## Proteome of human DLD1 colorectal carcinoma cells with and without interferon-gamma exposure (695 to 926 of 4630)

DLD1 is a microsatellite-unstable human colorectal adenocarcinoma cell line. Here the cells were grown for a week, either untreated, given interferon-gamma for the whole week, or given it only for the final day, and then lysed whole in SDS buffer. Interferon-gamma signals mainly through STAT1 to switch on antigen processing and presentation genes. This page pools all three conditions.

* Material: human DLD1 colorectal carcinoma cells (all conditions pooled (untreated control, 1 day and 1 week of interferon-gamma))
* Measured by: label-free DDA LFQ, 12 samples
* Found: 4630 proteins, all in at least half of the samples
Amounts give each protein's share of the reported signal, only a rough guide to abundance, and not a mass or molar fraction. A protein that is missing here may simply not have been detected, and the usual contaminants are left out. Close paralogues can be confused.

gene,accession,protein,amount (%),detected in
RPA1,P27694,Replication protein A 70 kDa DNA-binding subunit,0.023,12/12
LIMA1,Q9UHB6,LIM domain and actin-binding protein 1,0.023,12/12
BTF3,P20290,Transcription factor BTF3,0.023,12/12
FEN1,P39748,Flap endonuclease 1,0.023,12/12
CAT,P04040,Catalase,0.023,12/12
TNPO1,Q92973,Transportin-1,0.023,12/12
DEK,P35659,Protein DEK,0.023,12/12
UBA6,A0AVT1,Ubiquitin-like modifier-activating enzyme 6,0.023,12/12
NNT,Q13423,"NAD(P) transhydrogenase, mitochondrial",0.023,12/12
NUP93,Q8N1F7,Nuclear pore complex protein Nup93,0.023,12/12
SRPRA,P08240,Signal recognition particle receptor subunit alpha,0.023,12/12
ACAT2,Q9BWD1,"Acetyl-CoA acetyltransferase, cytosolic",0.023,12/12
SDHB,P21912,"Succinate dehydrogenase [ubiquinone] iron-sulfur subunit, mitochondrial",0.023,12/12
DIS3,Q9Y2L1,Exosome complex exonuclease RRP44,0.023,12/12
SLC25A1,P53007,"Tricarboxylate transport protein, mitochondrial",0.023,12/12
NDRG1,Q92597,Protein NDRG1,0.023,12/12
HARS1,P12081,"Histidine--tRNA ligase, cytoplasmic",0.023,12/12
DNAJB1,P25685,DnaJ homolog subfamily B member 1,0.023,12/12
MCTS1,Q9ULC4,Malignant T-cell-amplified sequence 1,0.023,12/12
BUB3,O43684,Mitotic checkpoint protein BUB3,0.023,12/12
LRRC47,Q8N1G4,Leucine-rich repeat-containing protein 47,0.023,12/12
MAPRE1,Q15691,Microtubule-associated protein RP/EB family member 1,0.023,12/12
LRRFIP1,Q32MZ4,Leucine-rich repeat flightless-interacting protein 1,0.023,12/12
PAK2,Q13177,Serine/threonine-protein kinase PAK 2,0.023,12/12
PYGB,P11216,"Glycogen phosphorylase, brain form",0.023,12/12
PSMB4,P28070,Proteasome subunit beta type-4,0.022,12/12
S100A10,P60903,Protein S100-A10,0.022,12/12
NIBAN2,Q96TA1,Protein Niban 2,0.022,12/12
KTN1,Q86UP2,Kinectin,0.022,12/12
MARCKS,P29966,Myristoylated alanine-rich C-kinase substrate,0.022,12/12
TXNRD1,Q16881,"Thioredoxin reductase 1, cytoplasmic",0.022,12/12
SRP72,O76094,Signal recognition particle subunit SRP72,0.022,12/12
PGM3,O95394,Phosphoacetylglucosamine mutase,0.022,12/12
ALDH2,P05091,"Aldehyde dehydrogenase, mitochondrial",0.022,12/12
CYFIP1,Q7L576,Cytoplasmic FMR1-interacting protein 1,0.022,12/12
IARS2,Q9NSE4,"Isoleucine--tRNA ligase, mitochondrial",0.022,12/12
RANBP2,P49792,E3 SUMO-protein ligase RanBP2,0.022,12/12
SLC2A1,P11166,"Solute carrier family 2, facilitated glucose transporter member 1",0.022,12/12
CORO1B,Q9BR76,Coronin-1B,0.022,12/12
RTRAF,Q9Y224,"RNA transcription, translation and transport factor protein",0.022,12/12
PSMB3,P49720,Proteasome subunit beta type-3,0.022,12/12
SEC22B,O75396,Vesicle-trafficking protein SEC22b,0.022,12/12
TST,Q16762,Thiosulfate sulfurtransferase,0.022,12/12
SCP2,P22307,Sterol carrier protein 2,0.022,12/12
SLC25A24,Q6NUK1,Mitochondrial adenyl nucleotide antiporter SLC25A24,0.022,12/12
SLC33A1,O00400,Acetyl-coenzyme A transporter 1,0.022,12/12
XPO7,Q9UIA9,Exportin-7,0.022,12/12
PDXDC1,Q6P996,Pyridoxal-dependent decarboxylase domain-containing protein 1,0.022,12/12
RBM25,P49756,RNA-binding protein 25,0.022,12/12
TMEM43,Q9BTV4,Transmembrane protein 43,0.022,12/12
RAB14,P61106,Ras-related protein Rab-14,0.022,12/12
PGLS,O95336,6-phosphogluconolactonase,0.022,12/12
SRP68,Q9UHB9,Signal recognition particle subunit SRP68,0.022,12/12
HNRNPA0,Q13151,Heterogeneous nuclear ribonucleoprotein A0,0.022,12/12
CHD4,Q14839,Chromodomain-helicase-DNA-binding protein 4,0.021,12/12
ACADM,P11310,"Medium-chain specific acyl-CoA dehydrogenase, mitochondrial",0.021,12/12
VSNL1,P62760,Visinin-like protein 1,0.021,12/12
PKP2,Q99959,Plakophilin-2,0.021,12/12
RTN4,Q9NQC3,Reticulon-4,0.021,12/12
TCOF1,Q13428,Treacle protein,0.021,12/12
SORD,Q00796,Sorbitol dehydrogenase,0.021,12/12
NUTF2,P61970,Nuclear transport factor 2,0.021,12/12
RNF213,Q63HN8,E3 ubiquitin-protein ligase RNF213,0.021,12/12
SRP54,P61011,Signal recognition particle subunit SRP54,0.021,12/12
U2AF2,P26368,Splicing factor U2AF 65 kDa subunit,0.021,12/12
SURF4,O15260,Surfeit locus protein 4,0.021,12/12
ATP5PD,O75947,"ATP synthase peripheral stalk subunit d, mitochondrial",0.021,12/12
PRPF6,O94906,Pre-mRNA-processing factor 6,0.021,12/12
SRSF3,P84103,Serine/arginine-rich splicing factor 3,0.021,12/12
BRIX1,Q8TDN6,Ribosome biogenesis protein BRX1 homolog,0.021,12/12
SSBP1,Q04837,"Single-stranded DNA-binding protein, mitochondrial",0.021,12/12
EIF4G2,P78344,Eukaryotic translation initiation factor 4 gamma 2,0.021,12/12
TAF15,Q92804,TATA-binding protein-associated factor 2N,0.021,12/12
FXR1,P51114,RNA-binding protein FXR1,0.021,12/12
RECQL,P46063,ATP-dependent DNA helicase Q1,0.021,12/12
U2AF1/U2AF1L4,Q01081,Splicing factor U2AF 35 kDa subunit,0.021,12/12
EWSR1,Q01844,RNA-binding protein EWS,0.021,12/12
TKFC,Q3LXA3,Triokinase/FMN cyclase,0.021,12/12
SMARCA5,O60264,SWI/SNF-related matrix-associated actin-dependent regulator of chromatin subfamily A member 5,0.02,12/12
COX4I1,P13073,"Cytochrome c oxidase subunit 4 isoform 1, mitochondrial",0.02,12/12
SLIRP,Q9GZT3,"SRA stem-loop-interacting RNA-binding protein, mitochondrial",0.02,12/12
ELAVL1,Q15717,ELAV-like protein 1,0.02,12/12
ROCK2,O75116,Rho-associated protein kinase 2,0.02,12/12
UFM1,P61960,Ubiquitin-fold modifier 1,0.02,12/12
ACADVL,P49748,"Very long-chain specific acyl-CoA dehydrogenase, mitochondrial",0.02,12/12
RRM1,P23921,Ribonucleoside-diphosphate reductase large subunit,0.02,12/12
RAC1/RAC2,P63000,Ras-related C3 botulinum toxin substrate 1,0.02,12/12
RPS24,P62847,Small ribosomal subunit protein eS24,0.02,12/12
TES,Q9UGI8,Testin,0.02,12/12
BCCIP,Q9P287,BRCA2 and CDKN1A-interacting protein,0.02,12/12
CDV3,Q9UKY7,Protein CDV3 homolog,0.02,12/12
HDAC2,Q92769,Histone deacetylase 2,0.02,12/12
DECR1,Q16698,"2,4-dienoyl-CoA reductase [(3E)-enoyl-CoA-producing], mitochondrial",0.02,12/12
DDX42,Q86XP3,ATP-dependent RNA helicase DDX42,0.02,12/12
HNRNPDL,O14979,Heterogeneous nuclear ribonucleoprotein D-like,0.02,12/12
CAST,P20810,Calpastatin,0.02,12/12
MVP,Q14764,Major vault protein,0.02,12/12
PSMD14,O00487,26S proteasome non-ATPase regulatory subunit 14,0.02,12/12
NMT1,P30419,Glycylpeptide N-tetradecanoyltransferase 1,0.02,12/12
FAM120A,Q9NZB2,Constitutive coactivator of PPAR-gamma-like protein 1,0.02,12/12
DDX46,Q7L014,Probable ATP-dependent RNA helicase DDX46,0.02,12/12
ARHGAP1,Q07960,Rho GTPase-activating protein 1,0.02,12/12
NUDT5,Q9UKK9,ADP-sugar pyrophosphatase,0.02,12/12
PPAT,Q06203,Amidophosphoribosyltransferase,0.02,12/12
SEC23A,Q15436,Protein transport protein Sec23A,0.02,12/12
GNPDA1,P46926,Glucosamine-6-phosphate deaminase 1,0.02,12/12
SNU13,P55769,NHP2-like protein 1,0.019,12/12
NSF,P46459,Vesicle-fusing ATPase,0.019,12/12
VAPB,O95292,Vesicle-associated membrane protein-associated protein B/C,0.019,12/12
PDHB,P11177,"Pyruvate dehydrogenase E1 component subunit beta, mitochondrial",0.019,12/12
SMC3,Q9UQE7,Structural maintenance of chromosomes protein 3,0.019,12/12
PAPSS2,O95340,Bifunctional 3'-phosphoadenosine 5'-phosphosulfate synthase 2,0.019,12/12
TIMM44,O43615,Mitochondrial import inner membrane translocase subunit TIM44,0.019,12/12
ACO1,P21399,Cytoplasmic aconitate hydratase,0.019,12/12
RAB1B/RAB1C,Q9H0U4,Ras-related protein Rab-1B,0.019,12/12
SON,P18583,Protein SON,0.019,12/12
ERH,P84090,Enhancer of rudimentary homolog,0.019,12/12
SRSF9,Q13242,Serine/arginine-rich splicing factor 9,0.019,12/12
ANXA4,P09525,Annexin A4,0.019,12/12
RPS26/RPS26P11,P62854,Small ribosomal subunit protein eS26,0.019,12/12
BANF1,O75531,Barrier-to-autointegration factor,0.019,12/12
CAMK2D,Q13557,Calcium/calmodulin-dependent protein kinase type II subunit delta,0.019,12/12
SNRPN/SNRPB,P63162,Small nuclear ribonucleoprotein-associated protein N,0.019,12/12
HNRNPH3,P31942,Heterogeneous nuclear ribonucleoprotein H3,0.019,12/12
DPP3,Q9NY33,Dipeptidyl peptidase 3,0.019,12/12
OGDH,Q02218,2-oxoglutarate dehydrogenase complex component E1,0.019,12/12
USP9X,Q93008,Ubiquitin carboxyl-terminal hydrolase 9X,0.019,12/12
GNL3,Q9BVP2,Guanine nucleotide-binding protein-like 3,0.019,12/12
RPL36AL,Q969Q0,Ribosomal protein eL42-like,0.019,12/12
PAFAH1B1,P43034,Platelet-activating factor acetylhydrolase IB subunit beta,0.019,12/12
MTCH2,Q9Y6C9,Mitochondrial carrier homolog 2,0.019,12/12
COASY,Q13057,Bifunctional coenzyme A synthase,0.019,12/12
PRRC2C,Q9Y520,Protein PRRC2C,0.019,12/12
DDT/DDTL,P30046,D-dopachrome decarboxylase,0.019,12/12
EIF3H,O15372,Eukaryotic translation initiation factor 3 subunit H,0.019,12/12
HM13,Q8TCT9,Signal peptide peptidase,0.019,12/12
DCTN1,Q14203,Dynactin subunit 1,0.019,12/12
SEPTIN7,Q16181,Septin-7,0.019,12/12
HEATR1,Q9H583,HEAT repeat-containing protein 1,0.018,12/12
GTPBP4,Q9BZE4,GTP-binding protein 4,0.018,12/12
CYB5B,O43169,Cytochrome b5 type B,0.018,12/12
COPE,O14579,Coatomer subunit epsilon,0.018,12/12
EIF5,P55010,Eukaryotic translation initiation factor 5,0.018,12/12
XRN2,Q9H0D6,5'-3' exoribonuclease 2,0.018,12/12
LARP1,Q6PKG0,La-related protein 1,0.018,12/12
MYH14,Q7Z406,Myosin-14,0.018,12/12
SQSTM1,Q13501,Sequestosome-1,0.018,12/12
PPA2,Q9H2U2,"Inorganic pyrophosphatase 2, mitochondrial",0.018,12/12
SRM,P19623,Spermidine synthase,0.018,12/12
TFG,Q92734,Protein TFG,0.018,12/12
SF3A3,Q12874,Splicing factor 3A subunit 3,0.018,12/12
ABCF1,Q8NE71,ATP-binding cassette sub-family F member 1,0.018,12/12
SRPRB,Q9Y5M8,Signal recognition particle receptor subunit beta,0.018,12/12
TECR,Q9NZ01,Very-long-chain enoyl-CoA reductase,0.018,12/12
ANXA11,P50995,Annexin A11,0.018,12/12
AIFM2,Q9BRQ8,Ferroptosis suppressor protein 1,0.018,12/12
FAU,P62861,Ubiquitin-like FUBI-ribosomal protein eS30 fusion protein,0.018,12/12
MISP,Q8IVT2,Mitotic interactor and substrate of PLK1,0.018,12/12
ARPC4,P59998,Actin-related protein 2/3 complex subunit 4,0.018,12/12
SUGT1,Q9Y2Z0,Protein SGT1 homolog,0.018,12/12
DCTN2,Q13561,Dynactin subunit 2,0.018,12/12
DLAT,P10515,"Dihydrolipoyllysine-residue acetyltransferase component of pyruvate dehydrogenase complex, mitochondrial",0.018,12/12
STT3A,P46977,Dolichyl-diphosphooligosaccharide--protein glycosyltransferase subunit STT3A,0.018,12/12
CKAP5,Q14008,Cytoskeleton-associated protein 5,0.018,12/12
TSNAX,Q99598,Translin-associated protein X,0.018,12/12
IDH3A,P50213,"Isocitrate dehydrogenase [NAD] subunit alpha, mitochondrial",0.018,12/12
UBA2,Q9UBT2,SUMO-activating enzyme subunit 2,0.018,12/12
CYC1,P08574,"Cytochrome c1, heme protein, mitochondrial",0.018,12/12
PSMD8,P48556,26S proteasome non-ATPase regulatory subunit 8,0.018,12/12
DHCR7,Q9UBM7,7-dehydrocholesterol reductase,0.018,12/12
DDAH1,O94760,"N(G),N(G)-dimethylarginine dimethylaminohydrolase 1",0.018,12/12
BZW1,Q7L1Q6,eIF5-mimic protein 2,0.018,12/12
CYB5R3,P00387,NADH-cytochrome b5 reductase 3,0.018,12/12
SMCHD1,A6NHR9,Structural maintenance of chromosomes flexible hinge domain-containing protein 1,0.018,12/12
MYO1D,O94832,Unconventional myosin-Id,0.017,12/12
CSRP1,P21291,Cysteine and glycine-rich protein 1,0.017,12/12
HNRNPUL2,Q1KMD3,Heterogeneous nuclear ribonucleoprotein U-like protein 2,0.017,12/12
RCC2,Q9P258,Protein RCC2,0.017,12/12
AGL,P35573,Glycogen debranching enzyme,0.017,12/12
NUDT21,O43809,Cleavage and polyadenylation specificity factor subunit 5,0.017,12/12
PSMD4,P55036,26S proteasome non-ATPase regulatory subunit 4,0.017,12/12
MGST1,P10620,Microsomal glutathione S-transferase 1,0.017,12/12
DKC1,O60832,H/ACA ribonucleoprotein complex subunit DKC1,0.017,12/12
SPR,P35270,Sepiapterin reductase,0.017,12/12
PSMD7,P51665,26S proteasome non-ATPase regulatory subunit 7,0.017,12/12
ATXN2L,Q8WWM7,Ataxin-2-like protein,0.017,12/12
CTBP2,P56545,C-terminal-binding protein 2,0.017,12/12
EIF3J,O75822,Eukaryotic translation initiation factor 3 subunit J,0.017,12/12
PFKM,P08237,"ATP-dependent 6-phosphofructokinase, muscle type",0.017,12/12
VPS26A,O75436,Vacuolar protein sorting-associated protein 26A,0.017,12/12
G3BP2,Q9UN86,Ras GTPase-activating protein-binding protein 2,0.017,12/12
CYRIB,Q9NUQ9,CYFIP-related Rac1 interactor B,0.017,12/12
SNRPA1,P09661,U2 small nuclear ribonucleoprotein A',0.017,12/12
PITPNB,P48739,Phosphatidylinositol transfer protein beta isoform,0.017,12/12
GNB1,P62873,Guanine nucleotide-binding protein G(I)/G(S)/G(T) subunit beta-1,0.017,12/12
PKP3,Q9Y446,Plakophilin-3,0.017,12/12
RO60,P10155,RNA-binding protein RO60,0.017,12/12
WDR36,Q8NI36,WD repeat-containing protein 36,0.017,12/12
TARDBP,Q13148,TAR DNA-binding protein 43,0.017,12/12
EIF3M,Q7L2H7,Eukaryotic translation initiation factor 3 subunit M,0.017,12/12
SPAG9,O60271,C-Jun-amino-terminal kinase-interacting protein 4,0.017,12/12
TOMM40,O96008,Mitochondrial import receptor subunit TOM40 homolog,0.017,12/12
COPS4,Q9BT78,COP9 signalosome complex subunit 4,0.017,12/12
ERP44,Q9BS26,Endoplasmic reticulum resident protein 44,0.017,12/12
CLUH,O75153,Clustered mitochondria protein homolog,0.017,12/12
FLII,Q13045,Protein flightless-1 homolog,0.017,12/12
COMT,P21964,Catechol O-methyltransferase,0.017,12/12
CDH1,P12830,Cadherin-1,0.017,12/12
PNN,Q9H307,Pinin,0.017,12/12
DNPEP,Q9ULA0,Aspartyl aminopeptidase,0.017,12/12
PPP2CA,P67775,Serine/threonine-protein phosphatase 2A catalytic subunit alpha isoform,0.017,12/12
SLC1A5,Q15758,Neutral amino acid transporter B(0),0.017,12/12
PPP2R2A,P63151,Serine/threonine-protein phosphatase 2A 55 kDa regulatory subunit B alpha isoform,0.017,12/12
ACACA,Q13085,Acetyl-CoA carboxylase 1,0.017,12/12
MTPN,P58546,Myotrophin,0.017,12/12
TAP2,Q03519,Antigen peptide transporter 2,0.016,12/12
VDAC3,Q9Y277,Non-selective voltage-gated ion channel VDAC3,0.016,12/12
TPD52,P55327,Tumor protein D52,0.016,12/12
PGM2,Q96G03,Phosphopentomutase,0.016,12/12
OTUB1,Q96FW1,Ubiquitin thioesterase OTUB1,0.016,12/12
MTDH,Q86UE4,Protein LYRIC,0.016,12/12
MLEC,Q14165,Malectin,0.016,12/12
ACTR1A,P61163,Alpha-centractin,0.016,12/12
ADI1,Q9BV57,Acireductone dioxygenase,0.016,12/12
PALD1,Q9ULE6,Paladin,0.016,12/12
ACSL3,O95573,Fatty acid CoA ligase Acsl3,0.016,12/12
PDLIM1,O00151,PDZ and LIM domain protein 1,0.016,12/12
SEC61B,P60468,Protein transport protein Sec61 subunit beta,0.016,12/12
SUCLA2,Q9P2R7,"Succinate--CoA ligase [ADP-forming] subunit beta, mitochondrial",0.016,12/12
ANKLE2,Q86XL3,Ankyrin repeat and LEM domain-containing protein 2,0.016,9/12
ECPAS,Q5VYK3,Proteasome adapter and scaffold protein ECM29,0.016,12/12
LUC7L2,Q9Y383,Putative RNA-binding protein Luc7-like 2,0.016,12/12